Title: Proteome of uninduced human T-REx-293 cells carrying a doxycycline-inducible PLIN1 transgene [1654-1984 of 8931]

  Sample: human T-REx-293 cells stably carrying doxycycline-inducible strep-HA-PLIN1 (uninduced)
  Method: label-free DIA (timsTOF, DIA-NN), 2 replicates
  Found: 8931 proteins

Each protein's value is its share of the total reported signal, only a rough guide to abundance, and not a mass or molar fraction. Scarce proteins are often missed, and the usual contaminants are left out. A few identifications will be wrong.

  SWI/SNF-related matrix-associated actin-dependent regulator of chromatin subfamily A member 2 (SMARCA2/SMARCA4) — 0.012%
  EF-hand domain-containing protein D2 (EFHD2) — 0.012%
  3-hydroxyisobutyrate dehydrogenase, mitochondrial (HIBADH) — 0.012%
  Glucose-6-phosphate 1-dehydrogenase (G6PD) — 0.012%
  Small acidic protein (SMAP) — 0.012%
  Protein KRI1 homolog (KRI1) — 0.012%
  17S U2 SnRNP complex component HTATSF1 (HTATSF1) — 0.012%
  Carnitine O-palmitoyltransferase 1, liver isoform (CPT1A) — 0.012%
  Cytoplasmic dynein 1 light intermediate chain 1 (DYNC1LI1) — 0.012%
  Gamma-aminobutyric acid receptor-associated protein-like 2 (GABARAPL2) — 0.012%
  Thioredoxin reductase 2, mitochondrial (TXNRD2) — 0.012%
  Microfibrillar-associated protein 1 (MFAP1) — 0.012%
  Isopentenyl-diphosphate Delta-isomerase 1 (IDI1) — 0.012%
  Nucleolysin TIAR (TIAL1) — 0.012%
  Nuclear pore complex protein Nup50 (NUP50) — 0.012%
  THO complex subunit 6 (THOC6) — 0.012%
  G-patch domain and KOW motifs-containing protein (GPKOW) — 0.012%
  Ubiquitin carboxyl-terminal hydrolase 9X (USP9X) — 0.012%
  Guided entry of tail-anchored proteins factor CAMLG (CAMLG) — 0.012%
  Bromodomain-containing protein 2 (BRD2) — 0.012%
  Tumor susceptibility gene 101 protein (TSG101) — 0.012%
  Isovaleryl-CoA dehydrogenase, mitochondrial (IVD) — 0.012%
  Dolichyl-diphosphooligosaccharide--protein glycosyltransferase subunit STT3B (STT3B) — 0.012%
  Immunoglobulin superfamily member 3 (IGSF3) — 0.012%
  Catalase (CAT) — 0.012%
  Pre-rRNA-processing protein TSR1 homolog (TSR1) — 0.012%
  Protein PET100 homolog, mitochondrial (PET100) — 0.012%
  Tropomodulin-3 (TMOD3) — 0.012%
  Acylamino-acid-releasing enzyme (APEH) — 0.012%
  Phosphoglucomutase-1 (PGM1) — 0.012%
  Mitochondrial dicarboxylate carrier (SLC25A10) — 0.012%
  WW domain-binding protein 2 (WBP2) — 0.012%
  Acyl-protein thioesterase 1 (LYPLA1) — 0.012%
  WD repeat-containing protein 82 (WDR82) — 0.012%
  Exosome complex component RRP4 (EXOSC2) — 0.012%
  Glutaminase kidney isoform, mitochondrial (GLS) — 0.012%
  Calcium load-activated calcium channel (TMCO1) — 0.012%
  U4/U6.U5 tri-snRNP-associated protein 1 (SART1) — 0.012%
  U4/U6 small nuclear ribonucleoprotein Prp3 (PRPF3) — 0.012%
  Nicastrin (NCSTN) — 0.012%
  Glucosamine-6-phosphate deaminase 1 (GNPDA1) — 0.012%
  Importin subunit alpha-5 (KPNA1) — 0.012%
  Adrenodoxin, mitochondrial (FDX1) — 0.012%
  PDZ and LIM domain protein 5 (PDLIM5) — 0.012%
  Probable cytosolic iron-sulfur protein assembly protein CIAO1 (CIAO1) — 0.012%
  Cullin-4B (CUL4B) — 0.012%
  Zyxin (ZYX) — 0.012%
  LIM domain only protein 7 (LMO7) — 0.012%
  Tropomyosin beta chain (TPM2) — 0.012%
  Partner of Y14 and mago (PYM1) — 0.012%
  Glutathione peroxidase 1 (GPX1) — 0.012%
  Testis-expressed protein 10 (TEX10) — 0.012%
  Protein O-mannosyl-transferase TMTC3 (TMTC3) — 0.012%
  Glutathione S-transferase kappa 1 (GSTK1) — 0.012%
  WD repeat-containing protein 75 (WDR75) — 0.012%
  Deoxynucleoside triphosphate triphosphohydrolase SAMHD1 (SAMHD1) — 0.012%
  Cytochrome b-245 light chain (CYBA) — 0.012%
  Clathrin interactor 1 (CLINT1) — 0.012%
  Retinal dehydrogenase 2 (ALDH1A2) — 0.012%
  Trinucleotide repeat-containing gene 18 protein (TNRC18) — 0.012%
  ER membrane protein complex subunit 5 (MMGT1) — 0.012%
  Protein 4.1 (EPB41) — 0.012%
  Growth hormone-inducible transmembrane protein (GHITM) — 0.012%
  CDP-diacylglycerol--inositol 3-phosphatidyltransferase (CDIPT) — 0.012%
  Exosome complex component 10 (EXOSC10) — 0.012%
  Nuclear valosin-containing protein-like (NVL) — 0.012%
  Glycogen phosphorylase, brain form (PYGB) — 0.012%
  Chitinase domain-containing protein 1 (CHID1) — 0.012%
  HEAT repeat-containing protein 3 (HEATR3) — 0.012%
  NADH dehydrogenase [ubiquinone] 1 beta subcomplex subunit 3 (NDUFB3) — 0.012%
  Leucine-rich repeat-containing protein 40 (LRRC40) — 0.012%
  Exosome complex component RRP45 (EXOSC9) — 0.012%
  Mitochondrial carrier homolog 2 (MTCH2) — 0.012%
  E3 ubiquitin-protein ligase HUWE1 (HUWE1) — 0.012%
  Large ribosomal subunit protein mL48 (MRPL48) — 0.012%
  Chronophin (PDXP) — 0.012%
  Eukaryotic peptide chain release factor GTP-binding subunit ERF3B (GSPT2) — 0.012%
  Acireductone dioxygenase (ADI1) — 0.012%
  Translation initiation factor eIF2 assembly protein (CDC123) — 0.012%
  2-oxoglutarate dehydrogenase complex component E1 (OGDH) — 0.012%
  PRA1 family protein 2 (PRAF2) — 0.012%
  Small ribosomal subunit protein mS40 (MRPS18B) — 0.012%
  Sorbitol dehydrogenase (SORD) — 0.012%
  Inosine-5'-monophosphate dehydrogenase 1 (IMPDH1) — 0.012%
  LRP chaperone MESD (MESD) — 0.012%
  Endophilin-B1 (SH3GLB1) — 0.012%
  Hsp70-binding protein 1 (HSPBP1) — 0.012%
  U3 small nucleolar RNA-associated protein NOL7 (NOL7) — 0.012%
  Protein NipSnap homolog 1 (NIPSNAP1) — 0.012%
  Dipeptidyl peptidase 3 (DPP3) — 0.012%
  SH2 domain-containing protein 4A (SH2D4A) — 0.012%
  Coatomer subunit gamma-2 (COPG2) — 0.012%
  Mannose-1-phosphate guanylyltransferase regulatory subunit alpha (GMPPA) — 0.012%
  FAST kinase domain-containing protein 4 (TBRG4) — 0.012%
  cAMP-regulated phosphoprotein 19 (ARPP19) — 0.012%
  Coatomer subunit gamma-1 (COPG1) — 0.012%
  Sodium/potassium-transporting ATPase subunit beta-1 (ATP1B1) — 0.012%
  F-box/WD repeat-containing protein 11 (FBXW11/BTRC) — 0.012%
  Cysteine and glycine-rich protein 2 (CSRP2) — 0.012%
  26S proteasome non-ATPase regulatory subunit 14 (PSMD14) — 0.012%
  Angio-associated migratory cell protein (AAMP) — 0.011%
  WD repeat-containing protein 5 (WDR5) — 0.011%
  U4/U6 small nuclear ribonucleoprotein Prp4 (PRPF4) — 0.011%
  Nucleolar GTP-binding protein 2 (GNL2) — 0.011%
  Deoxynucleotidyltransferase terminal-interacting protein 2 (DNTTIP2) — 0.011%
  Heme-binding protein 2 (HEBP2) — 0.011%
  S-methyl-5'-thioadenosine phosphorylase (MTAP) — 0.011%
  S-adenosylhomocysteine hydrolase-like protein 1 (AHCYL1/AHCYL2) — 0.011%
  MICOS complex subunit MIC26 (APOO) — 0.011%
  Procollagen-lysine,2-oxoglutarate 5-dioxygenase 1 (PLOD1) — 0.011%
  Cleavage stimulation factor subunit 3 (CSTF3) — 0.011%
  26S proteasome non-ATPase regulatory subunit 8 (PSMD8) — 0.011%
  tRNA (guanine(26)-N(2))-dimethyltransferase (TRMT1) — 0.011%
  Huntingtin-interacting protein K (HYPK) — 0.011%
  Cullin-3 (CUL3) — 0.011%
  Ras-related C3 botulinum toxin substrate 2 (RAC2/RAC3/RAC1) — 0.011%
  Signal recognition particle receptor subunit alpha (SRPRA) — 0.011%
  Mediator of RNA polymerase II transcription subunit 16 (MED16) — 0.011%
  Heme oxygenase 2 (HMOX2) — 0.011%
  Large ribosomal subunit protein uL14m (MRPL14) — 0.011%
  Haloacid dehalogenase-like hydrolase domain-containing 5 (HDHD5) — 0.011%
  NADH dehydrogenase [ubiquinone] iron-sulfur protein 5 (NDUFS5) — 0.011%
  Peptidyl-prolyl cis-trans isomerase FKBP11 (FKBP11) — 0.011%
  Transcriptional activator protein Pur-alpha (PURA) — 0.011%
  Adipose-secreted signaling protein (ADISSP) — 0.011%
  Ribose-phosphate pyrophosphokinase 1 (PRPS1) — 0.011%
  Programmed cell death protein 10 (PDCD10) — 0.011%
  Metaxin-1 (MTX1) — 0.011%
  Synaptogyrin-2 (SYNGR2) — 0.011%
  Protein cholesin (CHLSN) — 0.011%
  Very long-chain specific acyl-CoA dehydrogenase, mitochondrial (ACADVL) — 0.011%
  Rap1 GTPase-GDP dissociation stimulator 1 (RAP1GDS1) — 0.011%
  Lysophosphatidylcholine acyltransferase 1 (LPCAT1) — 0.011%
  SWI/SNF-related matrix-associated actin-dependent regulator of chromatin subfamily E member 1 (SMARCE1) — 0.011%
  V-type proton ATPase subunit d 1 (ATP6V0D1) — 0.011%
  Exosome complex component RRP42 (EXOSC7) — 0.011%
  Serine/threonine-protein kinase N2 (PKN2) — 0.011%
  Peripheral plasma membrane protein CASK (CASK) — 0.011%
  Small EDRK-rich factor 2 (SERF2) — 0.011%
  Synaptosomal-associated protein 23 (SNAP23) — 0.011%
  Coronin-1B (CORO1B) — 0.011%
  Prolyl endopeptidase (PREP) — 0.011%
  Cytochrome c oxidase subunit 5A, mitochondrial (COX5A) — 0.011%
  Condensin complex subunit 3 (NCAPG) — 0.011%
  COP9 signalosome complex subunit 8 (COPS8) — 0.011%
  Catenin delta-1 (CTNND1) — 0.011%
  Small subunit processome component 20 homolog (UTP20) — 0.011%
  Protein HEXIM1 (HEXIM1) — 0.011%
  ADP-ribosylation factor 6 (ARF6) — 0.011%
  Neudesin (NENF) — 0.011%
  DNA-directed RNA polymerase II subunit RPB2 (POLR2B) — 0.011%
  D-aminoacyl-tRNA deacylase 1 (DTD1) — 0.011%
  Small ribosomal subunit protein bS6m (MRPS6) — 0.011%
  Mitochondrial import receptor subunit TOM70 (TOMM70) — 0.011%
  Desmoplakin (DSP) — 0.011%
  Pumilio homolog 3 (PUM3) — 0.011%
  Succinate--CoA ligase [ADP-forming] subunit beta, mitochondrial (SUCLA2) — 0.011%
  Protein FAM50A (FAM50A) — 0.011%
  Sorting nexin-3 (SNX3) — 0.011%
  Nucleoporin SEH1 (SEH1L) — 0.011%
  Alpha- and gamma-adaptin-binding protein p34 (AAGAB) — 0.011%
  Importin-9 (IPO9) — 0.011%
  Mini-chromosome maintenance complex-binding protein (MCMBP) — 0.011%
  Glutathione S-transferase P (GSTP1) — 0.011%
  Succinate--CoA ligase [GDP-forming] subunit beta, mitochondrial (SUCLG2) — 0.011%
  Nuclear ubiquitous casein and cyclin-dependent kinase substrate 1 (NUCKS1) — 0.011%
  F-box only protein 38 (FBXO38) — 0.011%
  Chromosome alignment-maintaining phosphoprotein 1 (CHAMP1) — 0.011%
  Ran-binding protein 3 (RANBP3) — 0.011%
  Regulation of nuclear pre-mRNA domain-containing protein 1A (RPRD1A) — 0.011%
  Dolichyl-diphosphooligosaccharide--protein glycosyltransferase subunit DAD1 (DAD1) — 0.011%
  Signal peptidase complex subunit 3 (SPCS3) — 0.011%
  SPRY domain-containing protein 4 (SPRYD4) — 0.011%
  Large proline-rich protein BAG6 (BAG6) — 0.011%
  Transducin-like enhancer protein 3 (TLE3) — 0.011%
  Flotillin-2 (FLOT2) — 0.011%
  Parafibromin (CDC73) — 0.011%
  Lysine-specific demethylase 2A (KDM2A) — 0.011%
  Protein transport protein Sec23B (SEC23B) — 0.011%
  Large ribosomal subunit protein mL64 (GADD45GIP1) — 0.011%
  E3 ubiquitin-protein ligase TRIM13 (TRIM13) — 0.011%
  Dynamin-2 (DNM2) — 0.011%
  Stearoyl-CoA desaturase (SCD) — 0.011%
  U3 small nucleolar RNA-associated protein 14 homolog C (UTP14C/UTP14A) — 0.011%
  CD81 antigen (CD81) — 0.011%
  Eukaryotic translation initiation factor 2A (EIF2A) — 0.011%
  Large ribosomal subunit protein bL34m (MRPL34) — 0.011%
  Exportin-T (XPOT) — 0.011%
  Egl nine homolog 1 (EGLN1) — 0.011%
  DnaJ homolog subfamily C member 9 (DNAJC9) — 0.011%
  Thymidylate kinase (DTYMK) — 0.011%
  NADH dehydrogenase [ubiquinone] 1 alpha subcomplex subunit 6 (NDUFA6) — 0.011%
  Serine/threonine-protein phosphatase 4 catalytic subunit (PPP4C) — 0.011%
  Dynactin subunit 3 (DCTN3) — 0.011%
  Delta(24)-sterol reductase (DHCR24) — 0.011%
  KIF-binding protein (KIFBP) — 0.011%
  ATP synthase mitochondrial F1 complex assembly factor 1 (ATPAF1) — 0.011%
  Protein DDI1 homolog 2 (DDI2) — 0.011%
  Phosphoacetylglucosamine mutase (PGM3) — 0.011%
  Casein kinase II subunit alpha' (CSNK2A2) — 0.011%
  Vesicle-associated membrane protein 8 (VAMP8) — 0.011%
  Nibrin (NBN) — 0.011%
  Protein LTV1 homolog (LTV1) — 0.011%
  Exosome complex exonuclease RRP44 (DIS3) — 0.011%
  Pre-mRNA-splicing factor 38A (PRPF38A) — 0.011%
  Kinesin-like protein KIF23 (KIF23) — 0.011%
  Plastin-1 (PLS1) — 0.011%
  Nuclear transport factor 2 (NUTF2) — 0.011%
  Spliceosome-associated protein CWC15 homolog (CWC15) — 0.011%
  Pumilio homolog 1 (PUM1) — 0.011%
  Ubiquitin-like protein 4A (UBL4A) — 0.011%
  Large ribosomal subunit protein mL65 (MRPS30) — 0.011%
  Golgi resident protein GCP60 (ACBD3) — 0.011%
  Small ribosomal subunit protein mS26 (MRPS26) — 0.011%
  Macoilin (MACO1) — 0.011%
  SWI/SNF complex subunit SMARCC2 (SMARCC2) — 0.011%
  Legumain (LGMN) — 0.011%
  Ubiquitin-conjugating enzyme E2 E1 (UBE2E1/UBE2E3/UBE2E2) — 0.011%
  Lanosterol 14-alpha demethylase (CYP51A1) — 0.011%
  Sorting nexin-5 (SNX5) — 0.011%
  Alpha-ketoglutarate dehydrogenase component 4 (KGD4) — 0.011%
  Phosphomannomutase 2 (PMM2) — 0.011%
  Microtubule-associated protein 1B (MAP1B) — 0.011%
  Dihydropyrimidinase-related protein 3 (DPYSL3) — 0.011%
  Histone H1.0 (H1-0) — 0.011%
  Small ribosomal subunit protein bS21m (MRPS21) — 0.011%
  Long-chain-fatty-acid--CoA ligase 4 (ACSL4) — 0.011%
  Mitochondrial import inner membrane translocase subunit Tim10 (TIMM10) — 0.011%
  Man(5)GlcNAc(2)-PP-dolichol translocation protein RFT1 (RFT1) — 0.011%
  NAD(P)H oxidoreductase RTN4IP1, mitochondrial (RTN4IP1) — 0.011%
  ER membrane protein complex subunit 4 (EMC4) — 0.011%
  Protein PALS2 (PALS2) — 0.011%
  Queuine tRNA-ribosyltransferase catalytic subunit 1 (QTRT1) — 0.011%
  Mitochondrial thiamine pyrophosphate carrier (SLC25A19) — 0.011%
  Melanoregulin (MREG) — 0.011%
  Protein PRRC2C (PRRC2C) — 0.011%
  Pre-mRNA-splicing factor RBM22 (RBM22) — 0.011%
  Peptidyl-prolyl cis-trans isomerase FKBP2 (FKBP2) — 0.011%
  Putative lipid scramblase CLPTM1 (CLPTM1) — 0.011%
  Tyrosine-protein kinase CSK (CSK) — 0.011%
  Glutamine--fructose-6-phosphate aminotransferase [isomerizing] 1 (GFPT1) — 0.011%
  Epidermal growth factor receptor substrate 15-like 1 (EPS15L1) — 0.011%
  Phosphatidylserine synthase 1 (PTDSS1) — 0.011%
  Vesicle transport protein SFT2B (SFT2D2) — 0.011%
  Small ribosomal subunit protein uS15m (MRPS15) — 0.011%
  GTP:AMP phosphotransferase AK3, mitochondrial (AK3) — 0.01%
  DNA-directed RNA polymerase II subunit RPB1 (POLR2A) — 0.01%
  Large ribosomal subunit protein mL54 (MRPL54) — 0.01%
  GTP-binding protein 1 (GTPBP1) — 0.01%
  Laminin subunit gamma-1 (LAMC1) — 0.01%
  Nardilysin (NRDC) — 0.01%
  GRB10-interacting GYF protein 2 (GIGYF2) — 0.01%
  RNA 3'-terminal phosphate cyclase-like protein (RCL1) — 0.01%
  rRNA methyltransferase 2, mitochondrial (MRM2) — 0.01%
  Ribosome biogenesis protein NOP53 (NOP53) — 0.01%
  THO complex subunit 5 (THOC5) — 0.01%
  Myotrophin (MTPN) — 0.01%
  Sec1 family domain-containing protein 1 (SCFD1) — 0.01%
  ADP-ribosylation factor-like protein 2 (ARL2) — 0.01%
  U3 small nucleolar ribonucleoprotein protein MPP10 (MPHOSPH10) — 0.01%
  CD151 antigen (CD151) — 0.01%
  Pre-mRNA-splicing regulator WTAP (WTAP) — 0.01%
  Oxaloacetate tautomerase FAHD1, mitochondrial (FAHD1) — 0.01%
  Derlin-1 (DERL1) — 0.01%
  Apoptosis regulator BAX (BAX) — 0.01%
  Centrobin (CNTROB) — 0.01%
  5'-nucleotidase domain-containing protein 1 (NT5DC1) — 0.01%
  Echinoderm microtubule-associated protein-like 4 (EML4) — 0.01%
  FAS-associated factor 1 (FAF1) — 0.01%
  RNA-binding protein Musashi homolog 2 (MSI2) — 0.01%
  NADH dehydrogenase [ubiquinone] 1 alpha subcomplex subunit 10, mitochondrial (NDUFA10) — 0.01%
  Alpha-galactosidase A (GLA) — 0.01%
  Sorting nexin-2 (SNX2) — 0.01%
  Serine/threonine-protein phosphatase 2A 56 kDa regulatory subunit delta isoform (PPP2R5D) — 0.01%
  Cystathionine beta-synthase (CBS) — 0.01%
  MOB-like protein phocein (MOB4) — 0.01%
  Protein OS-9 (OS9) — 0.01%
  Enhancer of mRNA-decapping protein 3 (EDC3) — 0.01%
  Probable helicase with zinc finger domain (HELZ) — 0.01%
  Mitochondrial import inner membrane translocase subunit TIM16 (PAM16) — 0.01%
  ATP-binding cassette sub-family B member 10, mitochondrial (ABCB10) — 0.01%
  Large ribosomal subunit protein bL21m (MRPL21) — 0.01%
  E3 ubiquitin/ISG15 ligase TRIM25 (TRIM25) — 0.01%
  Helicase MOV-10 (MOV10) — 0.01%
  Glyoxylate reductase/hydroxypyruvate reductase (GRHPR) — 0.01%
  SWI/SNF complex subunit SMARCC1 (SMARCC1) — 0.01%
  NHL repeat-containing protein 2 (NHLRC2) — 0.01%
  Prenylcysteine oxidase 1 (PCYOX1) — 0.01%
  Nuclear envelope integral membrane protein 1 (NEMP1) — 0.01%
  Protein phosphatase methylesterase 1 (PPME1) — 0.01%
  NHS-like protein 3 (NHSL3) — 0.01%
  1-acyl-sn-glycerol-3-phosphate acyltransferase alpha (AGPAT1) — 0.01%
  NADPH--cytochrome P450 reductase (POR) — 0.01%
  Translation initiation factor eIF2B subunit gamma (EIF2B3) — 0.01%
  Caldesmon (CALD1) — 0.01%
  Nuclear cap-binding protein subunit 3 (NCBP3) — 0.01%
  Leucine-rich repeat and WD repeat-containing protein 1 (LRWD1) — 0.01%
  Flavin reductase (NADPH) (BLVRB) — 0.01%
  Glutamyl-tRNA(Gln) amidotransferase subunit A, mitochondrial (QRSL1) — 0.01%
  Mitochondrial pyruvate carrier 2 (MPC2) — 0.01%
  Protrudin (ZFYVE27) — 0.01%
  Renin receptor (ATP6AP2) — 0.01%
  NADH dehydrogenase [ubiquinone] 1 alpha subcomplex subunit 12 (NDUFA12) — 0.01%
  High mobility group nucleosome-binding domain-containing protein 3 (HMGN3) — 0.01%
  Ferritin light chain (FTL) — 0.01%
  Nucleoside diphosphate kinase 3 (NME3) — 0.01%
  Endophilin-A2 (SH3GL1) — 0.01%
  Signal recognition particle subunit SRP54 (SRP54) — 0.01%
  Polyadenylate-binding protein-interacting protein 1 (PAIP1) — 0.01%
  Prolyl 4-hydroxylase subunit alpha-1 (P4HA1) — 0.01%
  CD166 antigen (ALCAM) — 0.01%
  A-kinase anchor protein 17A (AKAP17A) — 0.01%
  ER membrane protein complex subunit 3 (EMC3) — 0.01%
  Calpastatin (CAST) — 0.01%
  Nitric oxide synthase-interacting protein (NOSIP) — 0.01%
  Vesicle-associated membrane protein 7 (VAMP7) — 0.01%
  UDP-N-acetylhexosamine pyrophosphorylase (UAP1) — 0.01%
  NADH dehydrogenase [ubiquinone] iron-sulfur protein 6, mitochondrial (NDUFS6) — 0.01%
  Junction plakoglobin (JUP) — 0.01%
  Ras-related protein Rab-13 (RAB13) — 0.01%
  Retinoid-inducible serine carboxypeptidase (SCPEP1) — 0.01%
  Transmembrane protein 115 (TMEM115) — 0.0099%
  Protein XRP2 (RP2) — 0.0099%
  Testin (TES) — 0.0099%
  Methionine aminopeptidase 2 (METAP2) — 0.0099%
  Protein MIX23 (MIX23) — 0.0099%
  Mitochondrial Rho GTPase 2 (RHOT2) — 0.0099%
  Protein transport protein Sec23A (SEC23A) — 0.0099%
  Ribosomal protein uL24-like (RPL26L1) — 0.0099%
  Large ribosomal subunit protein mL55 (MRPL55) — 0.0099%
  Sentrin-specific protease 3 (SENP3) — 0.0099%